**Aedes aegypti 110673999 (Uncharacterized protein)**

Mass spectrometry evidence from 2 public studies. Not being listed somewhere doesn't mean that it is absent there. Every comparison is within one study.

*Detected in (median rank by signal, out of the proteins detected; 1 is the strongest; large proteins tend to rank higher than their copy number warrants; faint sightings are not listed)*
testis (Aedes aegypti with Wolbachia pipientis): no. 850 of 2400 (1 study)
midgut: no. 1600 of 2900 (1 study)

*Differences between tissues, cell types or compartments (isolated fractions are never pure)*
early embryo vs testis [Aedes aegypti]: quantified only in testis (n=3)